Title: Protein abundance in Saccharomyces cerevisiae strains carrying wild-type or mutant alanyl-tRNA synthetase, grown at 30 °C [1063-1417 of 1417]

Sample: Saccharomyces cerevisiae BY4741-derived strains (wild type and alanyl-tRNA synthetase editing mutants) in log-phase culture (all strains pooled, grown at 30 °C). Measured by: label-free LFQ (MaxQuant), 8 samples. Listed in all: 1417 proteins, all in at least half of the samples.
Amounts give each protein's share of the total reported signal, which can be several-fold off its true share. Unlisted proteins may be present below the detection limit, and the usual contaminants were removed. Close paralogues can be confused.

symbol	protein	share (ppm)	found_in
PIS1	CDP-diacylglycerol--inositol 3-phosphatidyltransferase	20	8/8
LSM12	Protein LSM12	20	8/8
NOP4	Nucleolar protein 4	19	8/8
CENPK1137D_2443	Ribosome biogenesis protein BRX1	19	8/8
CENPK1137D_3756	Endoplasmic reticulum transmembrane protein 3	19	8/8
CENPK1137D_1572	Histone H1	19	8/8
RPS29A	Small ribosomal subunit protein uS14A	19	8/8
NAS6	Probable 26S proteasome regulatory subunit p28	19	8/8
AWRI1631_72200	Casein kinase II subunit beta	19	8/8
VIN7_0374	Glucosidase 2 subunit alpha	19	8/8
CENPK1137D_3974	Protein GIR2	19	8/8
CENPK1137D_748	Phosphatidylinositol transfer protein CSR1	19	8/8
CENPK1137D_3117	Ras-related protein RSR1	19	8/8
AWRI1631_40310	NAD-specific glutamate dehydrogenase	19	8/8
MRD1	Multiple RNA-binding domain-containing protein 1	19	8/8
TY1B-MR1/TY1B-BL	Transposon Ty1-MR1 Gag-Pol polyprotein	19	8/8
CENPK1137D_5423	Dipeptidyl aminopeptidase B	18	8/8
YKL091C	CRAL-TRIO domain-containing protein YKL091C	18	8/8
MET7	Folylpolyglutamate synthase	18	8/8
CENPK1137D_3176	OBG-type G domain-containing protein	18	8/8
CENPK1137D_5443	Inositol monophosphatase 1	18	8/8
STE23	A-factor-processing enzyme	18	8/8
TMT1	Trans-aconitate 3-methyltransferase	18	7/8
CENPK1137D_3328	26S proteasome regulatory subunit RPN12	18	7/8
EC1118_1G1_0969g	Protein GTS1	18	8/8
CENPK1137D_2141	RNA polymerase-associated protein LEO1	18	8/8
CENPK1137D_5183	D-3-phosphoglycerate dehydrogenase 2	18	8/8
RPS30B/RPS30A	Small ribosomal subunit protein eS30B	18	7/8
CENPK1137D_4058	Homoaconitase, mitochondrial	18	8/8
CENPK1137D_3015	Ubiquitin fusion degradation protein 1	18	8/8
CENPK1137D_3512	Ribose-phosphate pyrophosphokinase 2	18	8/8
CENPK1137D_4258	Mitochondrial presequence protease	17	8/8
VIN7_1905	Nucleoporin NUP57	17	8/8
CENPK1137D_3174	Phosphoserine phosphatase	17	5/8
VIN7_0839	tRNA (guanine(26)-N(2))-dimethyltransferase, mitochondrial	17	8/8
MDM38	Mitochondrial distribution and morphology protein 38	17	8/8
CENPK1137D_60	Factor arrest protein 8	17	8/8
CENPK1137D_2222	Nucleolar complex protein 2	17	8/8
CENPK1137D_608	Cell division control protein 42	17	8/8
CENPK1137D_966	NifU-like protein, mitochondrial	17	7/8
AWRI1631_152510	[Pyruvate dehydrogenase [acetyl-transferring]]-phosphatase 1, mitochondrial	17	8/8
K7_THO1	Protein THO1	17	8/8
GLO3	ADP-ribosylation factor GTPase-activating protein GLO3	17	8/8
K7_NOG2	Nucleolar GTP-binding protein 2	17	8/8
SEG1	Eisosome protein SEG1	17	8/8
CENPK1137D_489	3-keto-steroid reductase	17	8/8
CENPK1137D_5260	Protein BZZ1	17	8/8
CENPK1137D_1179	Probable phosphomutase PMU1	17	8/8
CENPK1137D_3809	Very-long-chain enoyl-CoA reductase	16	8/8
VIN7_3487	tRNA-dihydrouridine(47) synthase	16	8/8
EAP1	Protein EAP1	16	8/8
SEY1	Protein SEY1	16	8/8
K7_DID2	Vacuolar protein-sorting-associated protein 46	16	7/8
CENPK1137D_2775	Phosphatidylinositol transfer protein PDR17	16	8/8
ETT1	Enhancer of translation termination 1	16	8/8
AWRI1631_152820	Isoamyl acetate-hydrolyzing esterase	16	7/8
CENPK1137D_3080	LYC1 C-terminal domain-containing protein	16	8/8
EC1118_1H13_0364g	Protein phosphatase 2C homolog 7, mitochondrial	16	7/8
VIN7_4403	Serine/threonine-protein kinase PSK2	16	8/8
MDN1	Midasin	16	8/8
CENPK1137D_3909	Nucleolar protein 6	16	7/8
CENPK1137D_2356	DNA-directed RNA polymerase I subunit RPA43	16	8/8
VIP1	Inositol hexakisphosphate and diphosphoinositol-pentakisphosphate kinase	16	8/8
AWRI1631_162870	DNA replication licensing factor MCM4	15	7/8
YIP3	Prenylated Rab acceptor 1	15	8/8
TMA108	Protein TMA108	15	8/8
CENPK1137D_141	Aldehyde dehydrogenase	15	6/8
APN1	Apurinic-apyrimidinic endonuclease 1	15	6/8
MEU1	S-methyl-5-thioadenosine phosphorylase	15	8/8
CENPK1137D_3761	Peroxisomal membrane protein import receptor PEX19	15	8/8
EC1118_1P2_2168g	COPII coat assembly protein SEC16	15	8/8
CENPK1137D_3273	Protein phosphatase PP2A regulatory subunit B	15	8/8
AWRI1631_73980	Squalene monooxygenase	15	7/8
RPB10	DNA-directed RNA polymerases I, II, and III subunit RPABC5	15	6/8
CENPK1137D_1607	Nucleolar GTP-binding protein 1	15	8/8
DIG1	Down-regulator of invasive growth 1	15	8/8
SCY_3060	Dolichyl-phosphate-mannose--protein mannosyltransferase 4	15	7/8
CKI1	Choline kinase	15	8/8
CMD1	Calmodulin	15	7/8
HBN1	Putative nitroreductase HBN1	15	8/8
LSM7	LSM complex subunit LSM7	15	8/8
BRE5	UBP3-associated protein BRE5	15	8/8
VIN7_4952	Elongator complex protein 3	15	8/8
CENPK1137D_1944	Dimethyladenosine transferase	15	5/8
OST2	Dolichyl-diphosphooligosaccharide--protein glycosyltransferase subunit OST2	15	8/8
NOT3	General negative regulator of transcription subunit 3	15	7/8
CENPK1137D_2547	UPF0202 protein KRE33	14	8/8
CWH43	Protein CWH43	14	8/8
CENPK1137D_1915	Signal recognition particle subunit SRP72	14	6/8
YFR016C	Uncharacterized protein YFR016C	14	8/8
CENPK1137D_4837	RNA polymerase II-associated protein 1	14	7/8
VIN7_2448	RNA-binding protein SGN1	14	7/8
VTC5	Vacuole transporter chaperone complex subunit 5	14	5/8
CENPK1137D_2971	Sterol-4-alpha-carboxylate 3-dehydrogenase, decarboxylating	14	8/8
K7_SVL3	Styryl dye vacuolar localization protein 3	14	8/8
CENPK1137D_2500	Pre-rRNA-processing protein IPI3	14	8/8
VIN7_4751	Sorting nexin-3	14	8/8
CENPK1137D_986	Protein farnesyltransferase/geranylgeranyltransferase type-1 subunit alpha	13	8/8
CENPK1137D_173	Protein SIP5	13	5/8
BNA7	Kynurenine formamidase	13	7/8
CENPK1137D_4172	37S ribosomal protein MRP1, mitochondrial	13	6/8
AWRI1631_90410	Nuclear protein STH1/NPS1	13	7/8
VIN7_2208	YHR112C-like protein	13	8/8
ANB1	Eukaryotic translation initiation factor 5A-2	13	5/8
CENPK1137D_5101	YIR035Cp-like protein	13	6/8
CENPK1137D_5033	Glycerol-3-phosphate dehydrogenase	13	8/8
CENPK1137D_2864	Ribosome biogenesis protein NSA1	13	8/8
CENPK1137D_3766	Ribosome biogenesis protein TSR1	13	8/8
CENPK1137D_3870	Broad-range acid phosphatase DET1	13	8/8
CENPK1137D_5208	Golgi SNAP receptor complex member 1	13	8/8
AWRI1631_130170	RNA-binding protein NAB6	13	8/8
CENPK1137D_400	Signal peptidase complex subunit SPC2	13	7/8
CENPK1137D_4966	Protein phosphatase PP2A regulatory subunit A	13	8/8
CHO1	CDP-diacylglycerol--serine O-phosphatidyltransferase	13	6/8
AWRI1631_90610	Putative zinc metalloproteinase YIL108W	13	8/8
MIC60	MICOS complex subunit MIC60	13	6/8
CENPK1137D_1767	Signal recognition particle subunit SRP68	13	8/8
CENPK1137D_2750	Replication factor C subunit 3	13	8/8
CENPK1137D_4158	UBX domain-containing protein 5	13	8/8
CENPK1137D_4324	Pumilio homology domain family member 6	13	8/8
CENPK1137D_319	RNA polymerase II subunit A C-terminal domain phosphatase	13	8/8
VIN7_1586	Retrograde regulation protein 2	12	7/8
CENPK1137D_3294	Calcium-transporting ATPase	12	8/8
CENPK1137D_694	Pore membrane protein of 33 kDa	12	8/8
SKI8	Antiviral protein SKI8	12	6/8
TRM8	tRNA (guanine-N(7)-)-methyltransferase	12	7/8
YGL242C	Ankyrin repeat-containing protein YGL242C	12	5/8
CENPK1137D_666	Translation initiation factor eIF-2B subunit beta	12	8/8
CENPK1137D_2789	Protein NRD1	12	8/8
VIN7_0995	Sphingosine-1-phosphate lyase	12	8/8
MDG1	Signal transduction protein MDG1	12	8/8
RTT106	Histone chaperone RTT106	12	8/8
CENPK1137D_5177	Phosphopantothenate--cysteine ligase CAB2	12	8/8
CENPK1137D_1077	Glycerol-3-phosphate O-acyltransferase 2	12	8/8
CENPK1137D_4603	Serine/threonine-protein kinase AKL1	12	6/8
ADH5	Alcohol dehydrogenase 5	12	5/8
K7_YHI9b	K7_Yhi9bp	12	6/8
MET5	Sulfite reductase	12	8/8
TIF4632	Eukaryotic initiation factor 4F subunit p130	12	8/8
SEC11	Signal peptidase complex catalytic subunit SEC11	12	8/8
CENPK1137D_3252	ER-derived vesicles protein ERV29	12	6/8
UBA4	Adenylyltransferase and sulfurtransferase UBA4	12	8/8
VIN7_3633	54S ribosomal protein YmL6, mitochondrial	12	8/8
K7_YPL009C	Ribosome quality control complex subunit 2	12	8/8
CENPK1137D_2320	Carbamoyl-phosphate synthase arginine-specific small chain	12	7/8
DDR48	Stress protein DDR48	12	8/8
VIN7_2251	Kelch repeat-containing protein 1	12	8/8
CENPK1137D_3160	Exosome complex component SKI6	12	8/8
CENPK1137D_2968	Importin alpha re-exporter	12	8/8
CENPK1137D_280	Ribonuclease 3	11	7/8
CENPK1137D_3355	CCR4-associated factor 16	11	7/8
AWRI1631_42770	Ubiquitin-conjugating enzyme E2-34 kDa	11	7/8
AWRI1631_101270	Nucleolar protein NET1	11	8/8
GET2	Golgi to ER traffic protein 2	11	8/8
CENPK1137D_3874	Uncharacterized protein	11	7/8
YNL088W	DNA topoisomerase 2	11	8/8
CENPK1137D_4705	Hsp70/Hsp90 co-chaperone CNS1	11	8/8
VIN7_1772	YGL039W-like protein	11	6/8
CENPK1137D_3337	Ubiquitin thioesterase OTU1	11	8/8
PIN4	RNA-binding protein PIN4	11	8/8
URE2	Protein URE2	11	6/8
VIN7_5058	Actin-related protein 7	11	8/8
CENPK1137D_3267	D-serine dehydratase	11	7/8
K7_USO1	Intracellular protein transport protein USO1	11	8/8
VIN7_5308	Acid phosphatase PHO12	11	4/8
SIL1	Nucleotide exchange factor SIL1	11	8/8
CENPK1137D_3451	Protein CAJ1	11	7/8
CENPK1137D_578	Proteasome chaperone 1	11	7/8
CENPK1137D_4619	Peptide hydrolase	11	7/8
CENPK1137D_4236	Phosphoribosylglycinamide formyltransferase	10	5/8
CENPK1137D_2918	Protein SDS23	10	7/8
CENPK1137D_4069	Probable alpha-1,6-mannosyltransferase MNN10	10	8/8
CENPK1137D_4530	Elongation of fatty acids protein	10	4/8
CENPK1137D_1999	Exosome complex exonuclease DIS3	10	8/8
CENPK1137D_3262	DNA helicase	10	8/8
VIN7_3929	YMR295C-like protein	10	8/8
CENPK1137D_2076	Protein SGT1	10	8/8
CENPK1137D_377	3-hydroxy-3-methylglutaryl coenzyme A reductase	10	5/8
CENPK1137D_1075	Presequence translocated-associated motor subunit PAM17, mitochondrial	10	8/8
DTD1	D-aminoacyl-tRNA deacylase	10	7/8
CENPK1137D_5068	DnaJ-like protein 1	9.9	8/8
NSA2	Ribosome biogenesis protein NSA2	9.9	7/8
CENPK1137D_908	Monoglyceride lipase	9.9	6/8
VIN7_4233	Protein HRB1	9.8	8/8
VIN7_4598	Proline-rich protein LAS17	9.8	8/8
VIN7_5089	General negative regulator of transcription subunit 5	9.8	8/8
AWRI1631_140070	Histone deacetylase	9.8	8/8
CENPK1137D_5140	GTP-binding protein RHO3	9.8	4/8
CENPK1137D_416	EKC/KEOPS complex subunit CGI121	9.8	8/8
CENPK1137D_4866	Peptidyl-tRNA hydrolase 2	9.7	7/8
AWRI1631_134250	RNA exonuclease NGL2	9.7	8/8
CENPK1137D_1455	Prefoldin subunit 1	9.6	4/8
CENPK1137D_2694	Mitochondrial import inner membrane translocase subunit TIM23	9.6	7/8
CENPK1137D_803	Serine/threonine-protein phosphatase	9.6	8/8
RAD27	Flap endonuclease 1	9.6	7/8
AWRI1631_82410	GPI transamidase component GPI16	9.5	8/8
VIN7_1916	YGR130C-like protein	9.5	8/8
AWRI1631_152800	Ubiquitin carboxyl-terminal hydrolase	9.5	7/8
CENPK1137D_4804	Essential nuclear protein 1	9.5	8/8
CENPK1137D_4903	DNA helicase	9.4	8/8
CENPK1137D_1037	Translation initiation factor eIF-2B subunit alpha	9.4	5/8
CENPK1137D_1520	U3 small nucleolar RNA-associated protein 10	9.3	8/8
CENPK1137D_4123	Glutamate 5-kinase	9.2	6/8
CENPK1137D_1560	Transcriptional regulatory protein UME1	9.2	8/8
CENPK1137D_5348	U3 small nucleolar RNA-associated protein 9	9.2	8/8
CENPK1137D_194	Protein HLJ1	9.1	8/8
AWRI1631_81720	Protein TOM71	9.1	8/8
VIN7_0356	Probable mannosyltransferase KTR3	9.1	6/8
IGD1	Inhibitor of glycogen debranching 1	9	8/8
CENPK1137D_1324	Peptidyl-prolyl cis-trans isomerase CYP7	9	8/8
SOF1	Protein SOF1	8.9	8/8
RPC53	DNA-directed RNA polymerase III subunit RPC4	8.9	8/8
VIN7_8608	Serine hydroxymethyltransferase	8.8	5/8
YPT32	GTP-binding protein YPT32/YPT11	8.8	7/8
NOP13	Nucleolar protein 13	8.8	8/8
CENPK1137D_4724	Nuclear protein localization protein 4	8.8	8/8
CENPK1137D_1193	ARS-binding factor 1	8.7	7/8
YSC84	Protein YSC84	8.7	7/8
AWRI1631_100780	tRNA (adenine(58)-N(1))-methyltransferase catalytic subunit TRM61	8.7	8/8
CENPK1137D_4149	54S ribosomal protein L35, mitochondrial	8.7	8/8
VIN7_4999	Cyclin-dependent protein kinase PHO85	8.7	8/8
CENPK1137D_4839	Probable di- and tripeptidase DUG2	8.6	8/8
MPD2	Protein disulfide isomerase MPD2	8.6	5/8
VIN7_7533	Exosome complex component RRP4	8.6	8/8
VIN7_0582	General negative regulator of transcription subunit 1	8.5	8/8
CENPK1137D_4239	DER1-like family member protein 1	8.5	8/8
AVL9	Late secretory pathway protein AVL9	8.5	8/8
AWRI1631_123970	Heat shock protein SSQ1, mitochondrial	8.4	7/8
CENPK1137D_988	COMPASS component SWD2	8.4	8/8
VIN7_4331	tRNA (guanine(10)-N2)-methyltransferase	8.3	7/8
EHD3	Small ribosomal subunit protein mS47	8.3	7/8
CENPK1137D_769	Antiviral helicase SKI2	8.3	7/8
AWRI1631_160970	mRNA export factor MEX67	8.1	6/8
CENPK1137D_4170	Low-affinity glucose transporter HXT3	8	5/8
AWRI1631_111220	Probable intramembrane protease YKL100C	7.9	5/8
GGC1	Mitochondrial GTP/GDP carrier protein 1	7.9	7/8
CENPK1137D_533	Small nuclear ribonucleoprotein Sm D3	7.9	7/8
CENPK1137D_1452	Probable alpha-1,6-mannosyltransferase MNN11	7.9	8/8
CENPK1137D_5192	Mitochondria fission 1 protein	7.8	5/8
CENPK1137D_2669	Target of rapamycin complex subunit LST8	7.8	7/8
VIN7_4534	2-isopropylmalate synthase 2, mitochondrial	7.8	4/8
CENPK1137D_3165	Elongator complex protein 2	7.7	6/8
CENPK1137D_5349	Pre-rRNA-processing protein RIX1	7.6	8/8
CENPK1137D_4594	DNA-binding protein REB1	7.6	6/8
VIN7_0261	Exocyst complex component EXO84	7.5	7/8
CENPK1137D_5039	1-(5-phosphoribosyl)-5-[(5-phosphoribosylamino)methylideneamino] imidazole-4-carboxamide isomerase	7.4	8/8
CENPK1137D_4890	GTP cyclohydrolase-2	7.4	5/8
CENPK1137D_1695	Niemann-Pick type C-related protein 1	7.3	4/8
AWRI1631_131890	Nucleoporin NUP116/NSP116	7.3	8/8
CENPK1137D_4102	Exosome complex component RRP45	7.2	7/8
PRP19	Pre-mRNA-processing factor 19	7.2	5/8
VIN7_2984	Protein MAK11	7.2	7/8
CENPK1137D_3678	Guanine nucleotide-binding protein alpha-2 subunit	7.1	8/8
AWRI1631_72330	Calcium-transporting ATPase	7	4/8
SPA2	Protein SPA2	7	5/8
PPA2	Inorganic pyrophosphatase, mitochondrial	7	4/8
PAH1	Phosphatidic acid phosphohydrolase 1	6.9	7/8
CENPK1137D_2579	Putative tyrosine-protein phosphatase OCA1	6.8	8/8
CENPK1137D_4936	ER-derived vesicles protein ERV46	6.8	5/8
AWRI1631_123540	Peroxisomal membrane protein PEX30	6.7	8/8
AWRI1631_73530	U3 small nucleolar RNA-associated protein 8	6.7	5/8
RRP43	Exosome complex component RRP43	6.6	7/8
UTP5	U3 small nucleolar RNA-associated protein 5	6.5	7/8
BEM2	GTPase-activating protein BEM2/IPL2	6.5	4/8
CENPK1137D_4260	GPI transamidase component GPI17	6.5	8/8
SYH1	SMY2 homolog 2	6.4	7/8
AWRI1631_72250	Pumilio homology domain family member 4	6.4	5/8
CENPK1137D_4750	Transcription initiation factor TFIID subunit 5	6.4	6/8
VIN7_1970	Xylulose kinase	6.3	5/8
VIN7_3936	Mitochondrial escape protein 2	6.3	4/8
ATG18	Autophagy-related protein 18	6.2	8/8
VIN7_0058	Nucleoporin NUP60	6.1	6/8
AWRI1631_60640	Nucleoporin NIC96	6.1	5/8
CENPK1137D_301	U3 small nucleolar RNA-associated protein 14	6.1	7/8
ALB1	Ribosome biogenesis protein ALB1	6	7/8
VIN7_3344	Protein CCC1	6	6/8
AWRI1631_123860	Chromatin structure-remodeling complex subunit RSC2	6	8/8
CENPK1137D_3526	Protein BOI2	6	5/8
CENPK1137D_3056	U3 small nucleolar RNA-associated protein 22	6	5/8
CENPK1137D_3238	rRNA-processing protein EFG1	6	7/8
CENPK1137D_3691	Cell division control protein 53	6	7/8
SCRG_02834	Cyclin-dependent kinases regulatory subunit	5.9	5/8
VIN7_7498	Mitogen-activated protein kinase	5.8	7/8
NOB1	20S-pre-rRNA D-site endonuclease NOB1	5.7	8/8
CENPK1137D_4183	ADP-ribosylation factor-binding protein GGA1	5.6	7/8
YGR201C	Putative elongation factor 1 gamma homolog	5.6	4/8
CENPK1137D_1616	Vacuolar-sorting protein BRO1	5.6	5/8
VIN7_5855	Probable ATP-dependent permease	5.6	5/8
CENPK1137D_3867	Uroporphyrinogen decarboxylase	5.5	4/8
CENPK1137D_2594	Protein KRI1	5.5	4/8
CENPK1137D_4465	LAS seventeen-binding protein 5	5.5	6/8
CENPK1137D_2018	Transcriptional regulatory protein SIN3	5.5	7/8
TMA64	Translation machinery-associated protein 64	5.4	6/8
VIN7_3750	WD repeat-containing protein YMR102C	5.4	6/8
VIN7_9360	YMR315W-like protein	5.3	4/8
AWRI1631_43640	Transcription initiation factor TFIID subunit 12	5.3	8/8
CENPK1137D_1215	tRNA ligase	5.3	5/8
CENPK1137D_50	Polyamine oxidase FMS1	5.2	5/8
CENPK1137D_3217	RRM domain-containing protein	5.2	7/8
CENPK1137D_1829	Ribosomal RNA-processing protein 9	5.1	4/8
CENPK1137D_1712	WD repeat-containing protein YPL247C	5.1	8/8
DYN2	Dynein light chain 1, cytoplasmic	4.9	8/8
COY1	Protein CASP	4.9	6/8
CENPK1137D_3375	Structural maintenance of chromosomes protein	4.9	6/8
VIN7_1968	Glyceraldehyde-3-phosphate dehydrogenase	4.8	6/8
CENPK1137D_1352	Serine/threonine-protein kinase PTK2/STK2	4.8	6/8
K7_CHZ1	Histone H2A.Z-specific chaperone CHZ1	4.8	8/8
CENPK1137D_3807	Oxysterol-binding protein homolog 2	4.7	8/8
CENPK1137D_2675	Protein DOM34 homolog	4.7	6/8
ISW1	ISWI chromatin-remodeling complex ATPase ISW1	4.7	8/8
CENPK1137D_2850	Methylenetetrahydrofolate reductase	4.6	5/8
CENPK1137D_3110	Ribosome biogenesis protein ENP2	4.6	5/8
RER1	Protein RER1	4.5	6/8
HSE1	Class E vacuolar protein-sorting machinery protein HSE1	4.5	6/8
TPM2	Tropomyosin-2	4.5	5/8
CENPK1137D_2130	Cytoplasmic export protein 1	4.5	8/8
YRB2	Ran-specific GTPase-activating protein 2	4.4	7/8
GET1	Golgi to ER traffic protein 1	4.3	7/8
VIN7_1316	Small nuclear ribonucleoprotein-associated protein B	4.3	5/8
K7_KRR1	KRR1 small subunit processome component	4.3	8/8
CENPK1137D_1220	Mitochondrial outer membrane protein IML2	4.2	5/8
SKY1	Serine/threonine-protein kinase SKY1	4.1	4/8
CENPK1137D_4122	Protein BFR2	4.1	4/8
CENPK1137D_3699	Phosphorelay intermediate protein YPD1	4	7/8
EC1118_1K5_0518g	rRNA-processing protein EBP2	3.5	6/8
REP2	Partitioning protein REP2	3.5	7/8
CENPK1137D_1942	RNA-binding protein MRN1	3.4	4/8
SCRG_04637	Chromo domain-containing protein 1	3.4	4/8
AWRI1631_130320	Nucleoporin NUP188	3.4	4/8
RPL36A	Large ribosomal subunit protein eL36A	3.4	6/8
AWRI1631_103130	Nonsense-mediated mRNA decay protein 5	3.3	4/8
CENPK1137D_1048	tRNA N6-adenosine threonylcarbamoyltransferase	3.3	4/8
UNG1	Uracil-DNA glycosylase	3.3	7/8
CENPK1137D_2983	Putative cysteine synthase	3.2	4/8
VIN7_3815	Protein EAR1	3.1	7/8
VIN7_7637	NADPH dehydrogenase	3.1	8/8
CENPK1137D_4500	Citrate synthase	3	4/8
VIN7_0609	Something about silencing protein 10	3	5/8
CENPK1137D_2104	Acetylornithine aminotransferase, mitochondrial	3	4/8
TOP1	DNA topoisomerase 1	3	4/8
RNY1	Ribonuclease T2-like	2.9	4/8
CENPK1137D_3229	EKC/KEOPS complex subunit BUD32	2.9	5/8
DUF1	DUB-associated factor 1	2.9	5/8
CENPK1137D_224	CUE domain-containing protein CUE4	2.8	4/8
CENPK1137D_2022	Exosome complex exonuclease RRP6	2.7	5/8
CENPK1137D_649	DNA helicase	2.6	4/8
CENPK1137D_4392	Biotin--protein ligase	2.6	4/8
NOP9	Nucleolar protein 9	2.4	4/8
CENPK1137D_1883	DNA-directed RNA polymerase III subunit RPC3	2.4	4/8
RRP12	Ribosomal RNA-processing protein 12	2.4	4/8
CENPK1137D_3148	E3 ubiquitin-protein ligase UBR1	2.3	4/8
SCRG_01635	Translation machinery-associated protein 16	2.2	7/8
INP54	Phosphatidylinositol 4,5-bisphosphate 5-phosphatase INP54	2.1	5/8
VIN7_4906	Iron sulfur cluster assembly protein 1, mitochondrial	1.5	4/8
AWRI1631_73260	GTPase-activating protein GYP2	1.4	4/8